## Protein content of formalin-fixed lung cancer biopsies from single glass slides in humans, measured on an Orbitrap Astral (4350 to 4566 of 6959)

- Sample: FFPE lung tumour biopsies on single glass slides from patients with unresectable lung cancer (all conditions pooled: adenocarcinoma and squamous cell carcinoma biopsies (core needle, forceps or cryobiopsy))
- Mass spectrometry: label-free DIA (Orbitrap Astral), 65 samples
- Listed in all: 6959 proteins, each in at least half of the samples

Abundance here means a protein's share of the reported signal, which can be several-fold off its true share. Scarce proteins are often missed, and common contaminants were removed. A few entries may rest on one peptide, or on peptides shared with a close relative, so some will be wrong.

4350. PHC3 [Q8NDX5] [21 ppm, detected in 62 of 65]
4351. ABRAXAS2 [Q15018] [21 ppm, detected in 64 of 65]
4352. MTM1 [Q13496] [21 ppm, detected in 62 of 65]
4353. EHHADH [Q08426] [21 ppm, detected in 59 of 65]
4354. XRCC4 [Q13426] [21 ppm, detected in 61 of 65]
4355. EXOSC10 [Q01780] [21 ppm, detected in 62 of 65]
4356. COMMD1 [Q8N668] [21 ppm, detected in 57 of 65]
4357. KDSR [Q06136] [21 ppm, detected in 60 of 65]
4358. NKAP [Q8N5F7] [21 ppm, detected in 59 of 65]
4359. DDX41 [Q9UJV9] [21 ppm, detected in 64 of 65]
4360. TATDN1 [Q6P1N9] [21 ppm, detected in 52 of 65]
4361. NEBL [O76041] [21 ppm, detected in 59 of 65]
4362. SMPD4 [Q9NXE4] [21 ppm, detected in 61 of 65]
4363. AP3M1 [Q9Y2T2] [21 ppm, detected in 62 of 65]
4364. NOA1 [Q8NC60] [21 ppm, detected in 44 of 65]
4365. FBXO22 [Q8NEZ5] [21 ppm, detected in 60 of 65]
4366. DNAJB4 [Q9UDY4] [21 ppm, detected in 62 of 65]
4367. MRPL28 [Q13084] [21 ppm, detected in 62 of 65]
4368. WIPI1 [Q5MNZ9] [21 ppm, detected in 54 of 65]
4369. MAP2K4 [P45985] [21 ppm, detected in 59 of 65]
4370. FAM20B [O75063] [21 ppm, detected in 56 of 65]
4371. MIER1 [Q8N108] [21 ppm, detected in 60 of 65]
4372. BAD [Q92934] [21 ppm, detected in 59 of 65]
4373. PEA15 [Q15121] [21 ppm, detected in 63 of 65]
4374. AGPAT2 [O15120] [21 ppm, detected in 51 of 65]
4375. ELF1 [P32519] [21 ppm, detected in 62 of 65]
4376. IRGQ [Q8WZA9] [21 ppm, detected in 64 of 65]
4377. GALNS [P34059] [21 ppm, detected in 60 of 65]
4378. OAF [Q86UD1] [21 ppm, detected in 59 of 65]
4379. POGZ [Q7Z3K3] [21 ppm, detected in 63 of 65]
4380. SGPP1 [Q9BX95] [21 ppm, detected in 56 of 65]
4381. IRF9 [Q00978] [21 ppm, detected in 63 of 65]
4382. UTP18 [Q9Y5J1] [21 ppm, detected in 61 of 65]
4383. MSRA [Q9UJ68] [21 ppm, detected in 63 of 65]
4384. SNCG [O76070] [21 ppm, detected in 57 of 65]
4385. PREX1 [Q8TCU6] [21 ppm, detected in 59 of 65]
4386. EIF2D [P41214] [21 ppm, detected in 58 of 65]
4387. NRF1 [Q16656] [21 ppm, detected in 61 of 65]
4388. LFNG [Q8NES3] [21 ppm, detected in 55 of 65]
4389. RNASEH2A [O75792] [21 ppm, detected in 62 of 65]
4390. RRP8 [O43159] [21 ppm, detected in 61 of 65]
4391. GPC4 [O75487] [21 ppm, detected in 58 of 65]
4392. SLC20A2 [Q08357] [21 ppm, detected in 49 of 65]
4393. CRTC3 [Q6UUV7] [21 ppm, detected in 58 of 65]
4394. ERAP2 [Q6P179] [21 ppm, detected in 44 of 65]
4395. C8orf82 [Q6P1X6] [21 ppm, detected in 57 of 65]
4396. AP4M1 [O00189] [21 ppm, detected in 53 of 65]
4397. LYSMD2 [Q8IV50] [21 ppm, detected in 63 of 65]
4398. KHDRBS3 [O75525] [21 ppm, detected in 58 of 65]
4399. MLYCD [O95822] [21 ppm, detected in 59 of 65]
4400. KDM1A [O60341] [21 ppm, detected in 59 of 65]
4401. NCAPD2 [Q15021] [21 ppm, detected in 56 of 65]
4402. RETSAT [Q6NUM9] [21 ppm, detected in 60 of 65]
4403. DCLK1 [O15075] [21 ppm, detected in 60 of 65]
4404. SFXN2 [Q96NB2] [21 ppm, detected in 55 of 65]
4405. ISCU [Q9H1K1] [21 ppm, detected in 48 of 65]
4406. SMARCD1 [Q96GM5] [21 ppm, detected in 55 of 65]
4407. ATP6AP2 [O75787] [21 ppm, detected in 63 of 65]
4408. SORT1 [Q99523] [21 ppm, detected in 64 of 65]
4409. RASAL1 [O95294] [21 ppm, detected in 55 of 65]
4410. PPIL2 [Q13356] [21 ppm, detected in 63 of 65]
4411. ATPAF2 [Q8N5M1] [21 ppm, detected in 63 of 65]
4412. IGHV3-15 [A0A0B4J1V0] [21 ppm, detected in 55 of 65]
4413. VPS39 [Q96JC1] [20 ppm, detected in 61 of 65]
4414. ITSN2 [Q9NZM3] [20 ppm, detected in 58 of 65]
4415. UBE2D1 [P51668] [20 ppm, detected in 39 of 65]
4416. GTF3C5 [Q9Y5Q8] [20 ppm, detected in 63 of 65]
4417. DNAJA4 [Q8WW22] [20 ppm, detected in 61 of 65]
4418. CDC42EP5 [Q6NZY7] [20 ppm, detected in 47 of 65]
4419. SREK1 [Q8WXA9] [20 ppm, detected in 63 of 65]
4420. CAPNS2 [Q96L46] [20 ppm, detected in 57 of 65]
4421. VPS37C [A5D8V6] [20 ppm, detected in 63 of 65]
4422. STX3 [Q13277] [20 ppm, detected in 59 of 65]
4423. PLSCR3 [Q9NRY6] [20 ppm, detected in 52 of 65]
4424. FHOD1 [Q9Y613] [20 ppm, detected in 63 of 65]
4425. TNIP1 [Q15025] [20 ppm, detected in 54 of 65]
4426. CIAO2A [Q9H5X1] [20 ppm, detected in 64 of 65]
4427. MAPK9 [P45984] [20 ppm, detected in 61 of 65]
4428. SPATS2 [Q86XZ4] [20 ppm, detected in 62 of 65]
4429. TRIM26 [Q12899] [20 ppm, detected in 62 of 65]
4430. FAM91A1 [Q658Y4] [20 ppm, detected in 62 of 65]
4431. MAP2 [P11137] [20 ppm, detected in 54 of 65]
4432. LIPA [P38571] [20 ppm, detected in 61 of 65]
4433. F3 [P13726] [20 ppm, detected in 46 of 65]
4434. RAP2C [Q9Y3L5] [20 ppm, detected in 56 of 65]
4435. MXRA8 [Q9BRK3] [20 ppm, detected in 57 of 65]
4436. CEMIP2 [Q9UHN6] [20 ppm, detected in 62 of 65]
4437. TIMMDC1 [Q9NPL8] [20 ppm, detected in 59 of 65]
4438. SHOC2 [Q9UQ13] [20 ppm, detected in 62 of 65]
4439. CTPS1 [P17812] [20 ppm, detected in 60 of 65]
4440. STX6 [O43752] [20 ppm, detected in 61 of 65]
4441. SLC4A1AP [Q9BWU0] [20 ppm, detected in 61 of 65]
4442. POLR1B [Q9H9Y6] [20 ppm, detected in 54 of 65]
4443. STAU2 [Q9NUL3] [20 ppm, detected in 59 of 65]
4444. DHODH [Q02127] [20 ppm, detected in 60 of 65]
4445. SCFD2 [Q8WU76] [20 ppm, detected in 61 of 65]
4446. CEBPZ [Q03701] [20 ppm, detected in 58 of 65]
4447. DIPK2A [Q8NDZ4] [20 ppm, detected in 62 of 65]
4448. CNOT3 [O75175] [20 ppm, detected in 62 of 65]
4449. GGCX [P38435] [20 ppm, detected in 58 of 65]
4450. MRPL10 [Q7Z7H8] [20 ppm, detected in 54 of 65]
4451. REPS1 [Q96D71] [20 ppm, detected in 62 of 65]
4452. COMMD8 [Q9NX08] [20 ppm, detected in 60 of 65]
4453. TOMM34 [Q15785] [20 ppm, detected in 58 of 65]
4454. MYCBP2 [O75592] [20 ppm, detected in 64 of 65]
4455. UACA [Q9BZF9] [20 ppm, detected in 61 of 65]
4456. PTX3 [P26022] [20 ppm, detected in 57 of 65]
4457. PRSS8 [Q16651] [20 ppm, detected in 46 of 65]
4458. TMEM192 [Q8IY95] [20 ppm, detected in 60 of 65]
4459. CAP2 [P40123] [20 ppm, detected in 57 of 65]
4460. ATP6V0A2 [Q9Y487] [20 ppm, detected in 62 of 65]
4461. JCAD [Q9P266] [20 ppm, detected in 47 of 65]
4462. CCNY [Q8ND76] [20 ppm, detected in 56 of 65]
4463. GCC1 [Q96CN9] [20 ppm, detected in 59 of 65]
4464. RBM27 [Q9P2N5] [20 ppm, detected in 36 of 65]
4465. HSD17B8 [Q92506] [20 ppm, detected in 58 of 65]
4466. MRPS18B [Q9Y676] [20 ppm, detected in 61 of 65]
4467. ENDOG [Q14249] [20 ppm, detected in 61 of 65]
4468. HMGA2 [P52926] [20 ppm, detected in 49 of 65]
4469. CPD [O75976] [20 ppm, detected in 63 of 65]
4470. DEGS1 [O15121] [20 ppm, detected in 61 of 65]
4471. CALCOCO1 [Q9P1Z2] [20 ppm, detected in 57 of 65]
4472. TANK [Q92844] [20 ppm, detected in 55 of 65]
4473. OSBPL8 [Q9BZF1] [20 ppm, detected in 62 of 65]
4474. ATP13A3 [Q9H7F0] [20 ppm, detected in 50 of 65]
4475. KIAA2013 [Q8IYS2] [20 ppm, detected in 59 of 65]
4476. CELF2 [O95319] [20 ppm, detected in 60 of 65]
4477. ANKRD13A [Q8IZ07] [20 ppm, detected in 54 of 65]
4478. CDK11B [P21127] [20 ppm, detected in 37 of 65]
4479. IQSEC3 [Q9UPP2] [20 ppm, detected in 53 of 65]
4480. TAPBPL [Q9BX59] [20 ppm, detected in 57 of 65]
4481. RSL24D1 [Q9UHA3] [20 ppm, detected in 57 of 65]
4482. AGPAT1 [Q99943] [20 ppm, detected in 58 of 65]
4483. SLC38A10 [Q9HBR0] [20 ppm, detected in 63 of 65]
4484. EPHB3 [P54753] [20 ppm, detected in 53 of 65]
4485. SIRT5 [Q9NXA8] [20 ppm, detected in 62 of 65]
4486. TMEM176B [Q3YBM2] [20 ppm, detected in 49 of 65]
4487. STRIP1 [Q5VSL9] [20 ppm, detected in 62 of 65]
4488. OPLAH [O14841] [20 ppm, detected in 61 of 65]
4489. DNAJB12 [Q9NXW2] [20 ppm, detected in 63 of 65]
4490. BTK [Q06187] [20 ppm, detected in 62 of 65]
4491. P3H2 [Q8IVL5] [20 ppm, detected in 40 of 65]
4492. DPCD [Q9BVM2] [20 ppm, detected in 57 of 65]
4493. STS [P08842] [20 ppm, detected in 63 of 65]
4494. LACTB2 [Q53H82] [20 ppm, detected in 63 of 65]
4495. TRMT6 [Q9UJA5] [20 ppm, detected in 61 of 65]
4496. CNNM3 [Q8NE01] [20 ppm, detected in 62 of 65]
4497. TP63 [Q9H3D4] [20 ppm, detected in 42 of 65]
4498. GABPA [Q06546] [20 ppm, detected in 59 of 65]
4499. AGA [P20933] [20 ppm, detected in 62 of 65]
4500. NUP43 [Q8NFH3] [20 ppm, detected in 64 of 65]
4501. ANO10 [Q9NW15] [20 ppm, detected in 61 of 65]
4502. BRD2 [P25440] [20 ppm, detected in 60 of 65]
4503. PARS2 [Q7L3T8] [20 ppm, detected in 54 of 65]
4504. AKAP8L [Q9ULX6] [20 ppm, detected in 63 of 65]
4505. GGPS1 [O95749] [20 ppm, detected in 50 of 65]
4506. SH3BP4 [Q9P0V3] [20 ppm, detected in 57 of 65]
4507. SPAST [Q9UBP0] [20 ppm, detected in 60 of 65]
4508. ABCD1 [P33897] [20 ppm, detected in 61 of 65]
4509. CLCNKB [P51801] [20 ppm, detected in 46 of 65]
4510. NR3C1 [P04150] [20 ppm, detected in 61 of 65]
4511. IFIT5 [Q13325] [20 ppm, detected in 61 of 65]
4512. TOM1L2 [Q6ZVM7] [20 ppm, detected in 63 of 65]
4513. TBC1D2 [Q9BYX2] [20 ppm, detected in 60 of 65]
4514. SAP30BP [Q9UHR5] [20 ppm, detected in 61 of 65]
4515. DPP4 [P27487] [20 ppm, detected in 62 of 65]
4516. RBL1 [P28749] [20 ppm, detected in 40 of 65]
4517. RARRES2 [Q99969] [20 ppm, detected in 58 of 65]
4518. SULF1 [Q8IWU6] [20 ppm, detected in 54 of 65]
4519. CDKN1B [P46527] [20 ppm, detected in 57 of 65]
4520. SFT2D2 [O95562] [20 ppm, detected in 53 of 65]
4521. SSBP3 [Q9BWW4] [20 ppm, detected in 46 of 65]
4522. CHN1 [P15882] [20 ppm, detected in 51 of 65]
4523. BORCS6 [Q96GS4] [19 ppm, detected in 62 of 65]
4524. CDC42EP1 [Q00587] [19 ppm, detected in 58 of 65]
4525. SLCO2B1 [O94956] [19 ppm, detected in 53 of 65]
4526. PSTPIP2 [Q9H939] [19 ppm, detected in 59 of 65]
4527. PFKFB3 [Q16875] [19 ppm, detected in 54 of 65]
4528. AKT1S1 [Q96B36] [19 ppm, detected in 61 of 65]
4529. UTP6 [Q9NYH9] [19 ppm, detected in 57 of 65]
4530. TBC1D10A [Q9BXI6] [19 ppm, detected in 60 of 65]
4531. WDR45B [Q5MNZ6] [19 ppm, detected in 60 of 65]
4532. TTC19 [Q6DKK2] [19 ppm, detected in 55 of 65]
4533. TBC1D2B [Q9UPU7] [19 ppm, detected in 62 of 65]
4534. TIGAR [Q9NQ88] [19 ppm, detected in 61 of 65]
4535. C1GALT1 [Q9NS00] [19 ppm, detected in 61 of 65]
4536. PTPN9 [P43378] [19 ppm, detected in 59 of 65]
4537. TRIM72 [Q6ZMU5] [19 ppm, detected in 44 of 65]
4538. GREM1 [O60565] [19 ppm, detected in 46 of 65]
4539. TUBA8 [Q9NY65] [19 ppm, detected in 53 of 65]
4540. ATRX [P46100] [19 ppm, detected in 64 of 65]
4541. MAD2L1 [Q13257] [19 ppm, detected in 52 of 65]
4542. HYPK [Q9NX55] [19 ppm, detected in 59 of 65]
4543. SLC9A1 [P19634] [19 ppm, detected in 61 of 65]
4544. UCK2 [Q9BZX2] [19 ppm, detected in 49 of 65]
4545. BABAM1 [Q9NWV8] [19 ppm, detected in 51 of 65]
4546. WDR3 [Q9UNX4] [19 ppm, detected in 57 of 65]
4547. UBE3C [Q15386] [19 ppm, detected in 60 of 65]
4548. PRCC [Q92733] [19 ppm, detected in 60 of 65]
4549. BOP1 [Q14137] [19 ppm, detected in 61 of 65]
4550. LRATD2 [Q96KN1] [19 ppm, detected in 35 of 65]
4551. PGLYRP2 [Q96PD5] [19 ppm, detected in 58 of 65]
4552. STK3 [Q13188] [19 ppm, detected in 63 of 65]
4553. LTV1 [Q96GA3] [19 ppm, detected in 60 of 65]
4554. PIK3C3 [Q8NEB9] [19 ppm, detected in 62 of 65]
4555. P3H3 [Q8IVL6] [19 ppm, detected in 57 of 65]
4556. PLCG1 [P19174] [19 ppm, detected in 63 of 65]
4557. ANKHD1 [Q8IWZ3] [19 ppm, detected in 35 of 65]
4558. PALS2 [Q9NZW5] [19 ppm, detected in 60 of 65]
4559. CDK4 [P11802] [19 ppm, detected in 52 of 65]
4560. MOCS2 [19 ppm, detected in 53 of 65]
4561. CWF19L1 [Q69YN2] [19 ppm, detected in 62 of 65]
4562. RIDA [P52758] [19 ppm, detected in 62 of 65]
4563. CD151 [P48509] [19 ppm, detected in 52 of 65]
4564. ALOXE3 [Q9BYJ1] [19 ppm, detected in 56 of 65]
4565. OAS1 [P00973] [19 ppm, detected in 53 of 65]
4566. IL1RAP [Q9NPH3] [19 ppm, detected in 64 of 65]